Saccharomyces cerevisiae TSL1, Trehalose synthase complex regulatory subunit TSL1 [P38427]

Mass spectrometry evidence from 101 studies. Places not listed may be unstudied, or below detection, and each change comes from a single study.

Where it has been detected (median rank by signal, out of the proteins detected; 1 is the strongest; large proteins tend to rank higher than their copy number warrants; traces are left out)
- meiotic cells  #160 of 2600 (1 study)
- colonies  #270 of 2500 (1 study)
- cultured cells  #410 of 2900 (86 studies, middle half 160 to 750)
- yeast bread (Triticum aestivum with Saccharomyces cerevisiae)  #910 of 1400 (1 study)

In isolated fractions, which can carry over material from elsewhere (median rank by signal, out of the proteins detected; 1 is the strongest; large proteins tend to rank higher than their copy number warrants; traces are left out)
- cultured cells, pellet fraction (high molecular weight complexes)  #7 of 830 (1 study)
- cultured cells, mitochondria  #330 of 2800 (2 studies, 150 to 510)
- cultured cells, insoluble fraction  #370 of 3000 (2 studies, 290 to 450)
- cultured cells, polysome fraction F4  #210 of 810 (1 study)
- cultured cells, polysome fraction F2 (disomes)  #220 of 920 (1 study)
- cultured cells, polysome fraction F3  #220 of 840 (1 study)
- cultured cells, heavy polysome fraction F5  #200 of 680 (1 study)
- cultured cells, crude membranes  #490 of 3500 (1 study)
- cultured cells, monosome fraction F1  #270 of 1000 (1 study)
- cultured cells, vacuoles  #310 of 1200 (2 studies, 290 to 320)
- cultured cells, soluble fraction  #570 of 2700 (3 studies, 85 to 600)

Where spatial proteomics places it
- cytosol  yeast cells

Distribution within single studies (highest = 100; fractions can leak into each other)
- fractions of cultured cells: crude membranes 100, whole 93, carbonate-washed membranes 45, ER membranes, Rtn1 immunoisolation 42
- fractions of cultured cells: 78,000 g pellet 100, cytosol 57, 24,000 g pellet 52, 12,000 g pellet 50, down to 6,000 g pellet 42

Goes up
- tunicamycin (4 h) vs untreated, in wild-type Saccharomyces cerevisiae cells grown in SCD medium: 2.2× (n=4)
- tunicamycin (4 h) vs untreated, in rpn4 deletion cells, in wild-type Saccharomyces cerevisiae cells grown in SCD medium: 3.5× (n=4)
- 37 °C for 30 min vs 25 °C, in Saccharomyces cerevisiae cultures (total lysate): 4.3× (n=3)
- 42 °C for 30 min vs 25 °C, in Saccharomyces cerevisiae cultures (total lysate): 5.3× (n=3)
- 37 °C for 30 min vs 25 °C, in soluble fraction of Saccharomyces cerevisiae cultures: 6.6× (n=6)
- 42 °C for 30 min vs 25 °C, in soluble fraction of Saccharomyces cerevisiae cultures: 4.5× (n=6); this study has 3 more such comparisons
- heat stress 37 °C for 30 min vs 25 °C, both with bortezomib, in Saccharomyces cerevisiae cells in culture, treated with bortezomib: 6.1× (n=3)
- heat stress 42 °C for 30 min vs 25 °C, both with bortezomib, in Saccharomyces cerevisiae cells in culture, treated with bortezomib: 3.5× (n=3)
- 42 °C for 60 min vs 25 °C, wild type, in Saccharomyces cerevisiae cells: 2.7× (n=3)
- 37 °C for 60 min vs 25 °C, wild type, in Saccharomyces cerevisiae cells: 8.6× (n=2)
- Hsf1 depletion with Msn2/Msn4 deletion vs wild type, at 25 °C, in Saccharomyces cerevisiae cells: 7.7× (n=3)
- 42 °C for 30 min vs 25 °C, control strain, in Saccharomyces cerevisiae anchor-away strain cells: 1.9× (n=3)
- spe1 deletion vs wild type, both under 6 h nitrogen starvation, in Saccharomyces cerevisiae BY4741 yeast cells: 1.5× (n=4)
- GC7 vs no GC7, both in spe1 deletion under 6 h nitrogen starvation, in Saccharomyces cerevisiae BY4741 yeast cells: 1.6× (n=4)
- H2O2 (0.4 mM, 1 h) vs unstressed, eIF4G2-only strain, in Saccharomyces cerevisiae homogenic eIF4G2-only strain cells grown in SCD medium: 2× (n=3)
- 41°C for 4 h vs 25°C, in wild-type, in Saccharomyces cerevisiae BY4741 cells grown in YPD: 6.5× (n=3)
- heat stress (39 C) vs unstressed, in formaldehyde cross-linked total lysate (low-speed clarified) of Saccharomyces cerevisiae cells expressing Myc-tagged Tpk3: 3.4× (n=3)
- heat stress (39 C) vs unstressed, supernatant fraction, in high-speed sedimentation fractions of cross-linked lysate of Saccharomyces cerevisiae cells expressing Myc-tagged Tpk3: 3.4× (n=3)
- 2 h glycerol at 37°C vs glucose, wild type, in Saccharomyces cerevisiae BY4741 cells: 5.9× (n=4)
- ethanol vs glucose as carbon source, wild type, in Saccharomyces cerevisiae cells: 5.7× (n=4)
- prior heat shock vs no heat shock, 1 h glucose starvation, in haploid Saccharomyces cerevisiae cells grown in SCD medium: 3× (n=4)
- prior heat shock vs no heat shock, 20 h glucose starvation, in haploid Saccharomyces cerevisiae cells grown in SCD medium: 2.6× (n=4)
- prior heat shock vs no heat shock, 1 h glucose starvation with antimycin A, in haploid Saccharomyces cerevisiae cells grown in SCD medium: 3.8× (n=4)
- prior heat shock vs no heat shock, 20 h glucose starvation with antimycin A, in haploid Saccharomyces cerevisiae cells grown in SCD medium: 3.8× (n=4)
- 37 °C vs 23 °C in wild type, in mitochondria isolated from Saccharomyces cerevisiae YPH499 cells: 2.6× (n=4)

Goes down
- psr1 psr2 double deletion vs wild type, in Saccharomyces cerevisiae P1 strain colonies grown 4 days on GMA medium: 1.5× (n=3)
- rpn4 deletion vs wild type, both untreated, in wild-type Saccharomyces cerevisiae cells grown in SCD medium: 1.6× (n=4)
- Hsf1 depletion with Msn2/Msn4 deletion vs control strain, at 42 °C for 30 min, in Saccharomyces cerevisiae anchor-away strain cells: 2.1× (n=3)
- 0.45 mM H2O2 (15 min) vs untreated, monosome fraction, in sucrose gradient fractions of formaldehyde-crosslinked cytoplasmic extracts from Saccharomyces cerevisiae BY4741 cells: 40× (n=4)
- 10 mM 3-AT (15 min) vs untreated, monosome fraction, in sucrose gradient fractions of formaldehyde-crosslinked cytoplasmic extracts from Saccharomyces cerevisiae BY4741 cells: 23× (n=4)
- 2 h recovery vs YPE growth, wild type, in Saccharomyces cerevisiae cells: 1.9× (n=3)
- pho81 deletion vs wild type, both under phosphate starvation, in Saccharomyces cerevisiae W303-derived yeast cells: 2× (n=3)
- atg13 pho81 double deletion vs wild type, both under phosphate starvation, in Saccharomyces cerevisiae W303-derived yeast cells: 2× (n=3)
- oleate vs glucose as carbon source, in whole cells of Saccharomyces cerevisiae strain BY4741: 1.6× (n=4)

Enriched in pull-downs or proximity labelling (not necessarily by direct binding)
- Lsm1-TAP pull-down vs total extract, in TAP-tag purifications from Saccharomyces cerevisiae cells vs total protein extract of Saccharomyces cerevisiae cells: quantified only in Lsm1 pull-down (n=3)
- Lsm7-TAP pull-down vs total extract, in TAP-tag purifications from Saccharomyces cerevisiae cells vs total protein extract of Saccharomyces cerevisiae cells: quantified only in Lsm7 pull-down (n=3)
- ALFA-tagged Lcb1 lacking transmembrane helix 1 pull-down vs untagged control pull-down, in anti-ALFA pull-downs from Saccharomyces cerevisiae cells: quantified only in Lcb1 ΔTM1 (n=3)
- YFP-1POK wild-type pull-down vs YFP alone, in anti-YFP pull-downs from yeast cells expressing YFP-tagged 1POK vs anti-YFP pull-downs from yeast cells expressing YFP alone: quantified only in 1POK wild-type (n=2)

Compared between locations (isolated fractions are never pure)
- pellet vs supernatant fraction, unstressed, in high-speed sedimentation fractions of cross-linked lysate of Saccharomyces cerevisiae cells expressing Myc-tagged Tpk3: 2.7× higher (n=3)
- Elo3-isolated ER membranes vs whole cell lysate, in Saccharomyces cerevisiae cells expressing Elo3 bait grown in SCD complete medium: 2.3× lower (n=3)
- Rtn1-isolated ER membranes vs whole cell lysate, in Saccharomyces cerevisiae cells expressing Rtn1 bait grown in SCD complete medium: 2× lower (n=3)

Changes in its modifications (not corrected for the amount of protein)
- S129 phosphorylation (P38427): nitrogen starvation vs exponential growth, wild type, in Saccharomyces cerevisiae wild-type cells grown in synthetic dextrose complete medium: 2.1× higher (n=6)
- S135 phosphorylation (P38427): rim15 deletion vs wild type, both treated with rapamycin for 1 h, in Saccharomyces cerevisiae cells grown in synthetic dextrose complete medium: 7.2× lower (n=3)
- S135 phosphorylation (P38427): rapamycin for 1 h vs untreated, in npr1 deletion cells, in Saccharomyces cerevisiae cells grown in synthetic dextrose complete medium: 5.1× higher (n=3)
- S135 phosphorylation (P38427): PKA inhibitor vs untreated, under heat shock, in Saccharomyces cerevisiae cells grown in SD medium: 6.6× higher (n=3)
- S135 phosphorylation (P38427): 8 days of starvation vs exponential growth, both untreated, in Saccharomyces cerevisiae cells grown in SD medium: 3.6× higher (n=3)
- S135 phosphorylation (P38427): nitrogen starvation vs exponential growth, wild type, in Saccharomyces cerevisiae wild-type cells grown in synthetic dextrose complete medium: 3.5× higher (n=6)
- S147 phosphorylation (P38427): rim15 deletion vs wild type, both treated with rapamycin for 1 h, in Saccharomyces cerevisiae cells grown in synthetic dextrose complete medium: 5.5× lower (n=3)
- S147 phosphorylation (P38427): rapamycin for 1 h vs untreated, in npr1 deletion cells, in Saccharomyces cerevisiae cells grown in synthetic dextrose complete medium: 3.4× higher (n=3)
- S147 phosphorylation (P38427): PKA inhibitor vs untreated, in exponential growth, in Saccharomyces cerevisiae cells grown in SD medium: 4.9× higher (n=3)
- S147 phosphorylation (P38427): 8 days of starvation vs exponential growth, both untreated, in Saccharomyces cerevisiae cells grown in SD medium: 3× higher (n=3)
- S147 phosphorylation (P38427): heat shock vs exponential growth, both untreated, in Saccharomyces cerevisiae cells grown in SD medium: 4.1× higher (n=3)
- S147 phosphorylation (P38427): nitrogen starvation vs exponential growth, wild type, in Saccharomyces cerevisiae wild-type cells grown in synthetic dextrose complete medium: 4.3× higher (n=6)
- S147 phosphorylation (P38427): starvation vs exponential growth, in Saccharomyces cerevisiae BY4741 cells: 3.5× higher (n=2)
- S155 phosphorylation (P38427): rim15 deletion vs wild type, both treated with rapamycin for 1 h, in Saccharomyces cerevisiae cells grown in synthetic dextrose complete medium: 3.8× lower (n=3)
- S155 phosphorylation (P38427): rapamycin for 1 h vs untreated, in npr1 deletion cells, in Saccharomyces cerevisiae cells grown in synthetic dextrose complete medium: 4× higher (n=3)
- S155 phosphorylation (P38427): PKA inhibitor vs untreated, in exponential growth, in Saccharomyces cerevisiae cells grown in SD medium: 7.5× higher (n=3)
- S155 phosphorylation (P38427): 8 days of starvation vs exponential growth, both untreated, in Saccharomyces cerevisiae cells grown in SD medium: 9.3× higher (n=3)
- S155 phosphorylation (P38427): heat shock vs exponential growth, both untreated, in Saccharomyces cerevisiae cells grown in SD medium: 5.6× higher (n=3)
- S155 phosphorylation (P38427): nitrogen starvation vs exponential growth, wild type, in Saccharomyces cerevisiae wild-type cells grown in synthetic dextrose complete medium: 2.8× higher (n=6)
- S155 phosphorylation (P38427): starvation vs exponential growth, in Saccharomyces cerevisiae BY4741 cells: 13× higher (n=2)
- S157 phosphorylation (P38427): rim15 deletion vs wild type, both treated with rapamycin for 1 h, in Saccharomyces cerevisiae cells grown in synthetic dextrose complete medium: 5.7× lower (n=3)
- S157 phosphorylation (P38427): rapamycin for 1 h vs untreated, in npr1 deletion cells, in Saccharomyces cerevisiae cells grown in synthetic dextrose complete medium: 3.6× higher (n=3)
- S157 phosphorylation (P38427): 8 days of starvation vs exponential growth, both untreated, in Saccharomyces cerevisiae cells grown in SD medium: 3.2× lower (n=3)
- S157 phosphorylation (P38427): heat shock vs exponential growth, both untreated, in Saccharomyces cerevisiae cells grown in SD medium: 13× higher (n=3)
- S157 phosphorylation (P38427): nitrogen starvation vs exponential growth, wild type, in Saccharomyces cerevisiae wild-type cells grown in synthetic dextrose complete medium: 2.8× higher (n=6)
- S161 phosphorylation (P38427): rim15 deletion vs wild type, both treated with rapamycin for 1 h, in Saccharomyces cerevisiae cells grown in synthetic dextrose complete medium: 2.7× lower (n=3)
- S161 phosphorylation (P38427): rapamycin for 1 h vs untreated, in npr1 deletion cells, in Saccharomyces cerevisiae cells grown in synthetic dextrose complete medium: 2× higher (n=3)
- S161 phosphorylation (P38427): nitrogen starvation vs exponential growth, wild type, in Saccharomyces cerevisiae wild-type cells grown in synthetic dextrose complete medium: 3.7× higher (n=6)
- S192 phosphorylation (P38427): rapamycin for 1 h vs untreated, in npr1 deletion cells, in Saccharomyces cerevisiae cells grown in synthetic dextrose complete medium: 2.1× higher (n=3)
- S192 phosphorylation (P38427): starvation vs exponential growth, in Saccharomyces cerevisiae BY4741 cells: 26× higher (n=2)
- S195 phosphorylation (P38427): starvation vs exponential growth, in Saccharomyces cerevisiae BY4741 cells: 21× higher (n=2)
- S208 phosphorylation (P38427): 8 days of starvation vs exponential growth, both untreated, in Saccharomyces cerevisiae cells grown in SD medium: quantified only in day 8 untreated (n=3)
- S216 phosphorylation (P38427): rapamycin for 1 h vs untreated, in npr1 deletion cells, in Saccharomyces cerevisiae cells grown in synthetic dextrose complete medium: 2.1× higher (n=3)
- S216 phosphorylation (P38427): PKA inhibitor vs untreated, in exponential growth, in Saccharomyces cerevisiae cells grown in SD medium: 9.2× higher (n=3)
- S216 phosphorylation (P38427): 8 days of starvation vs exponential growth, both untreated, in Saccharomyces cerevisiae cells grown in SD medium: 47× higher (n=3)
- S220 phosphorylation (P38427): 8 days of starvation vs exponential growth, both untreated, in Saccharomyces cerevisiae cells grown in SD medium: quantified only in day 8 untreated (n=3)
- S253 phosphorylation (P38427): 8 days of starvation vs exponential growth, both untreated, in Saccharomyces cerevisiae cells grown in SD medium: quantified only in day 8 untreated (n=3)
- S323 phosphorylation (P38427): rapamycin for 1 h vs untreated, in npr1 deletion cells, in Saccharomyces cerevisiae cells grown in synthetic dextrose complete medium: 3.9× higher (n=3)
- S323 phosphorylation (P38427): nitrogen starvation vs exponential growth, wild type, in Saccharomyces cerevisiae wild-type cells grown in synthetic dextrose complete medium: 2.4× higher (n=6)
- S336 phosphorylation (P38427): rapamycin for 1 h vs untreated, in npr1 deletion cells, in Saccharomyces cerevisiae cells grown in synthetic dextrose complete medium: 2.3× higher (n=3)
- S336 phosphorylation (P38427): nitrogen starvation vs exponential growth, wild type, in Saccharomyces cerevisiae wild-type cells grown in synthetic dextrose complete medium: 1.9× lower (n=6)
- S337 phosphorylation (P38427): rapamycin for 1 h vs untreated, in npr1 deletion cells, in Saccharomyces cerevisiae cells grown in synthetic dextrose complete medium: 2.3× higher (n=3)
- S49 phosphorylation (P38427): rim15 deletion vs wild type, both treated with rapamycin for 1 h, in Saccharomyces cerevisiae cells grown in synthetic dextrose complete medium: 7.3× lower (n=3)
- S49 phosphorylation (P38427): rapamycin for 1 h vs untreated, in npr1 deletion cells, in Saccharomyces cerevisiae cells grown in synthetic dextrose complete medium: 3.9× higher (n=3)
- S49 phosphorylation (P38427): nitrogen starvation vs exponential growth, wild type, in Saccharomyces cerevisiae wild-type cells grown in synthetic dextrose complete medium: 1.8× higher (n=6)
- S49 phosphorylation (P38427): starvation vs exponential growth, in Saccharomyces cerevisiae BY4741 cells: 5.3× higher (n=2)
- S53 phosphorylation (P38427): rapamycin for 1 h vs untreated, in npr1 deletion cells, in Saccharomyces cerevisiae cells grown in synthetic dextrose complete medium: 1.8× higher (n=3)
- S53 phosphorylation (P38427): nitrogen starvation vs exponential growth, wild type, in Saccharomyces cerevisiae wild-type cells grown in synthetic dextrose complete medium: 1.8× higher (n=6)
- S53 phosphorylation (P38427): starvation vs exponential growth, in Saccharomyces cerevisiae BY4741 cells: 7.2× higher (n=2)
- S56 phosphorylation (P38427): rim15 deletion vs wild type, both treated with rapamycin for 1 h, in Saccharomyces cerevisiae cells grown in synthetic dextrose complete medium: 4.1× lower (n=3)
- S56 phosphorylation (P38427): nitrogen starvation vs exponential growth, wild type, in Saccharomyces cerevisiae wild-type cells grown in synthetic dextrose complete medium: 1.5× higher (n=6)
- S73 phosphorylation (P38427): rim15 deletion vs wild type, both treated with rapamycin for 1 h, in Saccharomyces cerevisiae cells grown in synthetic dextrose complete medium: 4× lower (n=3)
- S73 phosphorylation (P38427): PKA inhibitor vs untreated, in exponential growth, in Saccharomyces cerevisiae cells grown in SD medium: 5× higher (n=3)
- S73 phosphorylation (P38427): nitrogen starvation vs exponential growth, wild type, in Saccharomyces cerevisiae wild-type cells grown in synthetic dextrose complete medium: 4.6× higher (n=6)
- S77 phosphorylation (P38427): rim15 deletion vs wild type, both treated with rapamycin for 1 h, in Saccharomyces cerevisiae cells grown in synthetic dextrose complete medium: 2.8× lower (n=3)
- S77 phosphorylation (P38427): rapamycin for 1 h vs untreated, in npr1 deletion cells, in Saccharomyces cerevisiae cells grown in synthetic dextrose complete medium: 2.5× higher (n=3)
- S77 phosphorylation (P38427): PKA inhibitor vs untreated, in exponential growth, in Saccharomyces cerevisiae cells grown in SD medium: 3× higher (n=3)
- S77 phosphorylation (P38427): PKA inhibitor vs untreated, under heat shock, in Saccharomyces cerevisiae cells grown in SD medium: 3.8× higher (n=3)
- S77 phosphorylation (P38427): nitrogen starvation vs exponential growth, wild type, in Saccharomyces cerevisiae wild-type cells grown in synthetic dextrose complete medium: 2.7× higher (n=6)
- S79 phosphorylation (P38427): rim15 deletion vs wild type, both treated with rapamycin for 1 h, in Saccharomyces cerevisiae cells grown in synthetic dextrose complete medium: 3.1× lower (n=3)
- S79 phosphorylation (P38427): rapamycin for 1 h vs untreated, in npr1 deletion cells, in Saccharomyces cerevisiae cells grown in synthetic dextrose complete medium: 1.9× higher (n=3)
- T247 phosphorylation (P38427): 8 days of starvation vs exponential growth, both untreated, in Saccharomyces cerevisiae cells grown in SD medium: quantified only in day 8 untreated (n=3)
- T75 phosphorylation (P38427): rapamycin for 1 h vs untreated, in npr1 deletion cells, in Saccharomyces cerevisiae cells grown in synthetic dextrose complete medium: 3.5× higher (n=3)
- T75 phosphorylation (P38427): heat shock vs exponential growth, both untreated, in Saccharomyces cerevisiae cells grown in SD medium: quantified only in heat shock untreated (n=3)
- T75 phosphorylation (P38427): starvation vs exponential growth, in Saccharomyces cerevisiae BY4741 cells: 3.3× higher (n=2)